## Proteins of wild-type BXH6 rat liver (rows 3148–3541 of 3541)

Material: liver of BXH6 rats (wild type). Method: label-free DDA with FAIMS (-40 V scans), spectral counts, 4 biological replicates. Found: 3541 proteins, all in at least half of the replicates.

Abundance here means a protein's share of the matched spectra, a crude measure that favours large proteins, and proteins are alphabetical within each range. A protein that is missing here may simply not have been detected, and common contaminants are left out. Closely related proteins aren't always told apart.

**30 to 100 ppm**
  A0ABK0LGP7, Ig-like domain-containing protein
  Aars2, Alanine--tRNA ligase, mitochondrial
  Abcb6, ATP-binding cassette sub-family B member 6
  Abcb8, Mitochondrial potassium channel ATP-binding subunit
  Abcg3, Guanylate binding protein family member 6
  Abhd12, Lysophosphatidylserine lipase ABHD12
  Abraxas2, Abraxas 2, BRISC complex subunit
  Acsl3, Fatty acid CoA ligase Acsl3
  Actn3, Actinin alpha 3, isoform CRA_a
  Adck1, AarF domain-containing protein kinase 1
  Ado, RCG60860
  Ag2, Uncharacterized protein C11orf96 homolog
  Ak1, Adenylate kinase isoenzyme 1
  Alpl, Alkaline phosphatase, tissue-nonspecific isozyme
  Angptl3, Angiopoietin-related protein 3
  Ank3, Ankyrin-3
  Ankrd27, Ankyrin repeat domain 27
  Ankrd28, Ankyrin repeat domain 28
  Ap1s1_predicted, AP complex subunit sigma
  Apol7al1, Apolipoprotein L 7a like 1
  Appl1, Adaptor protein, phosphotyrosine interacting with PH domain and leucine zipper 1
  Arap1, Arf-GAP with Rho-GAP domain, ANK repeat and PH domain-containing protein 1
  Arfgap3, ADP-ribosylation factor GTPase-activating protein 3
  Arfip1, Arfaptin-1
  Arhgap12, Rho GTPase-activating protein 12
  Arih2, E3 ubiquitin-protein ligase ARIH2
  Arl5a, ADP-ribosylation factor-like protein 5A
  Atg4b, Cysteine protease ATG4B
  Atp5pf, ATP synthase peripheral stalk subunit F6, mitochondrial
  Atp9a, Phospholipid-transporting ATPase
  Bag5, BAG family molecular chaperone regulator 5
  Bcar1, Breast cancer anti-estrogen resistance protein 1
  Bcas3, BCAS3 microtubule associated cell migration factor
  Bco1, Beta,beta-carotene 15,15'-dioxygenase
  Becn1, Beclin-1
  Bfar, Bifunctional apoptosis regulator
  Bid, BH3-interacting domain death agonist
  Bin1, Myc box-dependent-interacting protein 1
  Btf3, Transcription factor BTF3
  C10h5orf15, Similar to human chromosome 5 open reading frame 15
  C2cd2, C2 calcium-dependent domain containing 2
  C7, Complement component C7
  Cadm1, Cell adhesion molecule 1
  Carhsp1, Calcium-regulated heat stable protein 1
  Cbfb, Core-binding factor subunit beta
  Cbr3, Carbonyl reductase [NADPH] 3
  Cc2d1b, Coiled-coil and C2 domain-containing protein 1B
  Ccdc141, Coiled-coil domain-containing protein 141
  Cdk5, Cyclin-dependent kinase 5
  Cdv3, Protein CDV3 homolog
  Cep170b, Centrosomal protein 170B
  Chka, Choline kinase alpha
  Chmp5, Charged multivesicular body protein 5
  Chmp7, Charged multivesicular body protein 7
  Clasp1, Cytoplasmic linker associated protein 1
  Clec2d11, C-type lectin domain family 2 member D11
  Cnot9, CCR4-NOT transcription complex subunit 9
  Cog5, Conserved oligomeric Golgi complex subunit 5
  Cog8, Conserved oligomeric Golgi complex subunit 8
  Colec10, Collectin sub-family member 10 (C-type lectin) (Predicted)
  Commd1, COMM domain-containing protein 1
  Csnk2a2, Casein kinase II subunit alpha
  Cstf2, Cleavage stimulation factor subunit 2
  Ctcf, Transcriptional repressor CTCF
  Ctps1, CTP synthase
  Ctr9, RNA polymerase-associated protein CTR9 homolog
  Cybb, NADPH oxidase 2
  Cygb, Cytoglobin
  Cyp2a2, Cytochrome P450 2A2
  Cyp4b1, Cytochrome P450 4B1
  Cyria, CYFIP related Rac1 interactor A
  Ddx3x, RNA helicase
  Dnah3, Dynein axonemal heavy chain 3
  Dnajb6, DnaJ homolog subfamily B member 6
  Dnajc1, DnaJ homolog subfamily C member 1
  Dnajc12, DnaJ homolog subfamily C member 12
  Dnajc19, Mitochondrial import inner membrane translocase subunit TIM14
  Dnttip2, Deoxynucleotidyltransferase, terminal, interacting protein 2
  Dock8, Dedicator of cytokinesis 8
  Dym, Dymeclin
  Eif2b1, Translation initiation factor eIF2B subunit alpha
  Eif2b2, Translation initiation factor eIF2B subunit beta
  Eif5a, Eukaryotic translation initiation factor 5A-1
  Elmo3, Engulfment and cell motility protein 3
  Eloa, Elongin-A
  Emc7, Endoplasmic reticulum membrane protein complex subunit 7
  Engase, Cytosolic endo-beta-N-acetylglucosaminidase
  Erg28, Similar to HSPC288 (Predicted), isoform CRA_b
  Ergic2, Endoplasmic reticulum-Golgi intermediate compartment protein
  Exoc5, Exocyst complex component 5
  Exog, Exo/endonuclease G
  F5, Coagulation factor V
  Fam50a, Similar to XAP-5 protein (Predicted), isoform CRA_a
  Fbln5, Fibulin-5
  Fhip2a, FHF complex subunit HOOK interacting protein 2A
  Fkbp9, Peptidyl-prolyl cis-trans isomerase FKBP9
  Fmo4, Dimethylaniline monooxygenase [N-oxide-forming] 4
  Fnbp1, Formin-binding protein 1
  Gadd45gip1, Large ribosomal subunit protein mL64
  Galnt11, Polypeptide N-acetylgalactosaminyltransferase 11
  Gdpd1, Lysophospholipase D GDPD1
  Get4, Sad1 and UNC84 domain containing 1
  Gltpd2, Glycolipid transfer protein domain containing 2
  Gnl3, Guanine nucleotide-binding protein-like 3
  Gnpat, Dihydroxyacetone phosphate acyltransferase
  Gopc, Golgi-associated PDZ and coiled-coil motif-containing protein
  Gosr1, Golgi SNAP receptor complex member 1
  Gpcpd1, Glycerophosphocholine phosphodiesterase GPCPD1
  Gsta6, Glutathione S-transferase A6
  Hdhd2, Haloacid dehalogenase-like hydrolase domain-containing protein 2
  Hikeshi, Protein Hikeshi
  Hint2, Histidine triad nucleotide binding protein 2
  Hmox1, Heme oxygenase 1
  Hspbp1, Hsp70-binding protein 1
  Hycc2, Hyccin PI4KA lipid kinase complex subunit 2
  Ibtk, Inhibitor of Bruton tyrosine kinase
  Igf2bp3, Insulin-like growth factor 2, binding protein 3
  Igkv2-112l1, Ig-like domain-containing protein
  Impact, Protein IMPACT
  Ipo11, Importin N-terminal domain-containing protein
  Ipo8, Importin 8
  Irf9, Interferon regulatory factor 9
  Isyna1, Inositol-3-phosphate synthase 1
  Itprid2, Sperm specific antigen 2 (Predicted)
  Ivns1abp, Influenza virus NS1A binding protein (Predicted), isoform CRA_b
  Kctd12, Potassium channel tetramerization domain containing 12
  Lamc1, Laminin subunit gamma-1
  Lamtor3, Ragulator complex protein LAMTOR3
  Ldhb, L-lactate dehydrogenase B chain
  Ldlr, Low-density lipoprotein receptor
  Lemd2, LEM domain nuclear envelope protein 2
  Lmcd1, LIM and cysteine-rich domains protein 1
  Lsm12, Protein LSM12 homolog
  Lsm3, U6 snRNA-associated Sm-like protein LSm3
  Luzp1, Leucine zipper protein 1
  Lyrm9, LYR motif-containing protein 9
  Lztfl1, Leucine zipper transcription factor-like protein 1
  Magi1, Membrane-associated guanylate kinase, WW and PDZ domain-containing protein 1
  Map3k20, Mitogen-activated protein kinase kinase kinase 20
  Mapre3, Microtubule-associated protein RP/EB family member 3
  Marchf5, E3 ubiquitin-protein ligase MARCHF5
  Mark1, Serine/threonine-protein kinase MARK1
  Mblac2, Acyl-coenzyme A thioesterase MBLAC2
  Me2, Malic enzyme
  Mindy3, Ubiquitin carboxyl-terminal hydrolase MINDY
  Mki67, Marker of proliferation Ki-67
  Mlxipl, Carbohydrate-responsive element-binding protein
  Mpdz, Multiple PDZ domain protein
  Mpo, Myeloperoxidase
  Mre11, Double-strand break repair protein MRE11
  Mrpl15, Large ribosomal subunit protein uL15m
  Mrpl28, Large ribosomal subunit protein bL28m
  Mrpl32, Large ribosomal subunit protein bL32m
  Mrpl38, Large ribosomal subunit protein mL38
  Mrpl45, Large ribosomal subunit protein mL45
  Mrpl53, Large ribosomal subunit protein mL53
  Mrps15, Small ribosomal subunit protein uS15m
  Mrps16, Small ribosomal subunit protein bS16m
  Mrps30, Mitochondrial ribosomal protein S30
  Mrps33, Small ribosomal subunit protein mS33
  Naa11, N-alpha-acetyltransferase 11
  Nanp, N-acylneuraminate-9-phosphatase
  Nat8, N-acetyltransferase 8
  Ndufaf3, NADH dehydrogenase [ubiquinone] 1 alpha subcomplex assembly factor 3
  Ndufs6-ps1, NADH dehydrogenase [ubiquinone] iron-sulfur protein 6, mitochondrial
  Ndufv3, NADH dehydrogenase [ubiquinone] flavoprotein 3, mitochondrial
  Nectin2, Nectin cell adhesion molecule 2
  Nedd8, Ubiquitin-like protein NEDD8
  Nek3, NIMA-related kinase 3
  Nek9, Serine/threonine-protein kinase Nek9
  Nfic, Nuclear factor 1
  Nmi, N-myc (and STAT) interactor
  Nnmt, Nicotinamide N-methyltransferase
  Nop16, Nucleolar protein 16
  Npc1, NPC intracellular cholesterol transporter 1
  Nt5c, 5', 3'-nucleotidase, cytosolic
  Nubpl, NUBP iron-sulfur cluster assembly factor like
  Nudt13, NAD(P)H pyrophosphatase NUDT13, mitochondrial
  Nup205, Nucleoporin 205
  Odr4, Protein odr-4 homolog
  Oga, Protein O-GlcNAcase
  Optn, Optineurin
  Ovca2, Esterase OVCA2
  P20762, Ig gamma-2C chain C region
  Patj, InaD-like protein
  Pde3b, cGMP-inhibited 3',5'-cyclic phosphodiesterase 3B
  Pdzd11, PDZ domain-containing protein 11
  Pex3, Peroxisomal biogenesis factor 3
  Pf4, Platelet factor 4
  Pgam5, Serine/threonine-protein phosphatase PGAM5, mitochondrial
  Pgp, Glycerol-3-phosphate phosphatase
  Phka2, Phosphorylase b kinase regulatory subunit
  Phpt1, 14 kDa phosphohistidine phosphatase
  Pik3c3, Phosphatidylinositol 3-kinase catalytic subunit type 3
  Pip4k2c, Phosphatidylinositol 5-phosphate 4-kinase type-2 gamma
  Pisd, Phosphatidylserine decarboxylase proenzyme, mitochondrial
  Plod3, Multifunctional procollagen lysine hydroxylase and glycosyltransferase LH3
  Pmvk, Phosphomevalonate kinase
  Podxl, Podocalyxin
  Polr2j, Polymerase (RNA) II (DNA directed) polypeptide J (Predicted)
  Ppat, Amidophosphoribosyltransferase
  Ppef2, Serine/threonine-protein phosphatase with EF-hands
  Ppil3, Peptidyl-prolyl cis-trans isomerase-like 3
  Ppme1, Protein phosphatase methylesterase 1
  Ppp1r10, Serine/threonine-protein phosphatase 1 regulatory subunit 10
  Ppp1r8, Nuclear inhibitor of protein phosphatase 1
  Ppp2r5c, Serine/threonine-protein phosphatase 2A 56 kDa regulatory subunit
  Ppp4c, Serine/threonine-protein phosphatase 4 catalytic subunit
  Ppp4r2, Protein phosphatase 4, regulatory subunit 2
  Prkci, Protein kinase C iota type
  Prpf38b, Pre-mRNA-splicing factor 38B
  Prtfdc1, Phosphoribosyl transferase domain containing 1
  Ptpmt1, Phosphatidylglycerophosphatase and protein-tyrosine phosphatase 1
  Pum2, Pumilio RNA-binding family member 2
  Pxmp4, Peroxisomal membrane protein 4
  Pyroxd2, Pyridine nucleotide-disulfide oxidoreductase domain-containing protein 2
  Q05310, Leydig cell tumor 10 kDa protein
  Q6LED0, Histone H3.1
  Rab22a, RAB22A, member RAS oncogene family (Predicted), isoform CRA_b
  Rab32, Ras-related protein Rab
  Rab4b, Ras-related protein Rab-4B
  Rab5a, Ras-related protein Rab-5A
  Rabgap1, RAB GTPase activating protein 1
  Rae1, mRNA export factor
  Ranbp10, RAN binding protein 10
  Rbbp6, RB binding protein 6, ubiquitin ligase
  Rdh10, Retinol dehydrogenase 10
  Rfc1, Replication factor C subunit 1
  Rfc4, Replication factor C subunit 4
  Rhot2, Mitochondrial Rho GTPase 2
  Rmc1, Regulator of MON1-CCZ1 complex
  Rnf5, E3 ubiquitin-protein ligase RNF5
  Rnps1-ps5, RNA-binding protein with serine-rich domain 1
  Rp2, Protein XRP2
  Rpl36a, Large ribosomal subunit protein eL42
  Rps6ka1, Ribosomal protein S6 kinase alpha-1
  Rtf1, RNA polymerase-associated protein RTF1 homolog
  Rtp3, Receptor (chemosensory) transporter protein 3
  Sacs, Sacsin
  Saraf, Store-operated calcium entry-associated regulatory factor
  Scamp1, Secretory carrier-associated membrane protein 1
  Septin4, Septin-4
  Sf3b6, Splicing factor 3B, subunit 6
  Sgk2, Serine/threonine-protein kinase Sgk2
  Shtn1, Shootin-1
  Sin3a, Paired amphipathic helix protein Sin3a
  Skap2, Src kinase-associated phosphoprotein 2
  Skic8, Superkiller complex protein 8
  Slc12a7, Solute carrier family 12 member 7
  Slc25a24, Mitochondrial adenyl nucleotide antiporter SLC25A24
  Slc25a35, Similar to solute carrier family 25, member 35, isoform CRA_a
  Slc25a40, Mitochondrial glutathione transporter SLC25A40
  Slc34a2, Sodium-dependent phosphate transport protein 2B
  Slc35b2, Adenosine 3'-phospho 5'-phosphosulfate transporter 1
  Snapin, SNARE-associated protein Snapin
  Snx8, Sorting nexin-8
  Sphk2, sphingosine kinase
  Srsf6, Serine/arginine-rich splicing factor 6
  Srsf9, Serine/arginine-rich splicing factor 9
  Ssr1, Translocon-associated protein subunit alpha
  Stk25, non-specific serine/threonine protein kinase
  Stmn1, Stathmin
  Stom, Stomatin
  Stx8, Syntaxin-8
  Synm, Synemin
  Tab1, TGF-beta activated kinase 1/MAP3K7 binding protein 1
  Taco1, Translational activator of cytochrome c oxidase 1
  Tapbpl, Tapasin-related protein
  Tapt1, Transmembrane anterior posterior transformation 1
  Tbcel, Tubulin-specific chaperone cofactor E-like protein
  Tbl1x, TBL1X/Y related 1
  Tcf25, Ribosome quality control complex subunit TCF25
  Timm17b, Translocase of inner mitochondrial membrane 17b
  Timm23-ps8, Mitochondrial import inner membrane translocase subunit TIM23
  Tmem209, Transmembrane protein 209
  Tmem53, Transmembrane protein 53
  Tmf1, TATA element modulatory factor 1
  Tmx2, Thioredoxin-related transmembrane protein 2
  Tom1l2, Target of myb1 like 2 membrane trafficking protein
  Tra2b, Transformer-2 protein homolog beta
  Trappc4, Trafficking protein particle complex subunit 4
  Trappc8, Trafficking protein particle complex subunit 8
  Trim14, Trim14 protein
  Triobp, TRIO and F-actin binding protein
  Trmt1, tRNA (guanine(26)-N(2))-dimethyltransferase
  Trmt10c, tRNA methyltransferase 10 homolog C
  Trmt11, tRNA (guanine(10)-N(2))-methyltransferase TRMT11
  Tsnax, Translin-associated protein X
  Tspan4, Tetraspanin-4
  Ttc17, Tetratricopeptide repeat protein 17
  Ttn, Titin
  Tut4, RNA uridylyltransferase
  Txn2, Thioredoxin, mitochondrial
  Tyw1, tRNA 4-demethylwyosine synthase (AdoMet-dependent)
  U2af1, U2 small nuclear RNA auxiliary factor 1
  Ube2v1l1, Ubiquitin conjugating enzyme E2 V1
  Ubr2, E3 ubiquitin-protein ligase
  Uqcc1, RCG37273, isoform CRA_a
  Use1, Vesicle transport protein USE1
  Vasp, Vasodilator-stimulated phosphoprotein
  Vbp1, Prefoldin subunit 3
  Vill, Villin-like
  Vps16, Vacuolar protein sorting-associated protein 16 homolog
  Vps52, Vacuolar protein sorting-associated protein 52 homolog
  Wipi2, WD repeat domain phosphoinositide-interacting protein 2
  Xpnpep2, Xaa-Pro aminopeptidase 2
  Xpo6, Exportin-6
  Ythdf2, YTH domain-containing family protein
  Ywhah, 14-3-3 protein eta
  Zfand6, AN1-type zinc finger protein 6
  Zfhx4, Zinc finger homeobox 4
  Zfp638, Zinc finger protein 638

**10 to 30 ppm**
  Agpat5, 1-acylglycerol-3-phosphate O-acyltransferase 5
  Ahctf1, AT hook containing transcription factor 1
  Amfr, E3 ubiquitin-protein ligase AMFR
  Art4, NAD(P)(+)--arginine ADP-ribosyltransferase
  Bag1, BAG family molecular chaperone regulator 1
  Baiap2, BAR/IMD domain-containing adapter protein 2
  Bsdc1, BSD domain containing 1
  C1galt1, Glycoprotein-N-acetylgalactosamine 3-beta-galactosyltransferase 1
  Ca8, Carbonic anhydrase-related protein
  Cbx5, Cbx5 protein
  Cd1d, Antigen-presenting glycoprotein CD1d
  Cdipt, CDP-diacylglycerol--inositol 3-phosphatidyltransferase
  Cdkn1b, Cyclin-dependent kinase inhibitor 1B
  Chkb, Choline/ethanolamine kinase
  Clcc1, Chloride channel CLIC-like protein 1
  Clptm1l, Lipid scramblase CLPTM1L
  Colec11, Collectin-11
  Cstf3, Cleavage stimulation factor subunit 3
  Dbn1, Drebrin
  Dhrs7, RCG62350
  Dhx16, Pre-mRNA-splicing factor ATP-dependent RNA helicase DHX16
  Dicer1, Endoribonuclease Dicer
  Dst, Dystonin
  Dtnb, Dystrobrevin beta
  Dus3l, tRNA-dihydrouridine(47) synthase [NAD(P)(+)]-like
  Eef2k, Eukaryotic elongation factor 2 kinase
  Fars2, Phenylalanine--tRNA ligase, mitochondrial
  Fndc3b, Fibronectin type III domain containing 3B
  Fsip2, Fibrous sheath-interacting protein 2
  Gna13, Guanine nucleotide-binding protein subunit alpha-13
  Gpc4, Glypican 4
  Hgsnat, Heparan-alpha-glucosaminide N-acetyltransferase
  Higd2a, HIG1 domain family, member 2A
  Hmgb3, High mobility group box 3 like 1
  Il6st, Interleukin-6 receptor subunit beta
  Inpp5b, Type II inositol 1,4,5-trisphosphate 5-phosphatase
  Irs1, Insulin receptor substrate 1
  Isca1, Iron-sulfur cluster assembly 1 homolog, mitochondrial
  Isoc2a, Isochorismatase domain containing 2A
  Lgals3bp, Galectin-3-binding protein
  Lias, Lipoyl synthase, mitochondrial
  Lrat, Lecithin retinol acyltransferase
  Lrrn4, Leucine rich repeat neuronal 4
  Mapkapk2, non-specific serine/threonine protein kinase
  Mff, Mitochondrial fission factor
  Mios, Meiosis regulator for oocyte development
  Mrpl4, Large ribosomal subunit protein uL4m
  Ndufaf6, NADH dehydrogenase (ubiquinone) complex I, assembly factor 6
  Oasl, 2'-5'-oligoadenylate synthase-like protein 1
  Ocln, Occludin
  Pcbp1, Poly(rC) binding protein 1
  Pes1, Pescadillo homolog
  Pfdn6, Prefoldin subunit 6
  Pfkfb4, 6-phosphofructo-2-kinase/fructose-2,6-bisphosphatase 4
  Phactr4, Phosphatase and actin regulator 4
  Ppie, peptidylprolyl isomerase
  Prkcd, Protein kinase C delta type
  Ptk2, Focal adhesion kinase 1
  Pycard, PYD and CARD domain containing
  Rab13, Ras-related protein Rab-13
  Rbbp9, Serine hydrolase RBBP9
  Rbm12, RNA-binding protein 12
  Rbm15, RNA-binding protein 15
  Rbm47, RNA-binding protein 47
  Rbmx, RNA-binding motif protein, X chromosome
  Rfc5, Replication factor C subunit 5
  Rnf40, E3 ubiquitin-protein ligase BRE1B
  Rptor, Regulatory associated protein of MTOR, complex 1
  Rsl1d1, Ribosomal L1 domain-containing protein 1
  Shroom1, Shroom family member 1
  Sidt2, SID1 transmembrane family member 2
  Sigmar1, Sigma non-opioid intracellular receptor 1
  Slc25a25, Mitochondrial adenyl nucleotide antiporter SLC25A25
  Slc25a46, Mitochondrial outer membrane protein SLC25A46
  Smpd1, Sphingomyelin phosphodiesterase
  Sntb1, Beta-1-syntrophin
  Stx5, Syntaxin-5
  Stxbp1, Syntaxin-binding protein 1
  Tppp, Tubulin polymerization-promoting protein
  Uap1, UDP-N-acetylglucosamine pyrophosphorylase 1
  Zc3h4, Zinc finger CCCH-type containing 4
  Zng1, Zinc-regulated GTPase metalloprotein activator 1